Metabolites identified in vegetable curry

A vegetable curry was extracted with ethanol and analysed by reversed-phase liquid chromatography with positive-mode tandem mass spectrometry. Compounds were named by matching fragment spectra to reference libraries, so only a fraction of the dish's metabolites appear. Curries combine many vegetables and spices, so the sample reflects a mixture of ingredients.

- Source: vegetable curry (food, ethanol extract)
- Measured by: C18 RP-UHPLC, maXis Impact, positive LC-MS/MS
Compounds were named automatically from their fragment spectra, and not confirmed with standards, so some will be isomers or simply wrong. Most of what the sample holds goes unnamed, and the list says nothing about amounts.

1-beta-D-Glucopyranosyl-tryptophan; Histidine; Lumichrome; N6-Succinyladenosine; N6-Threonylcarbamoyladenosine; Pantothenic acid; Piperanine; Piperylin; Riboflavin; Tetrahydroharman-3-carboxylic acid; Thiabendazole; Tryptophan; Tyrosine.

Thiabendazole is a fungicide used after harvest on fruit and vegetables, so its detection likely reflects a residue on an ingredient. Piperanine and piperylin are black pepper alkaloids, and riboflavin occurs with its light-degradation product lumichrome.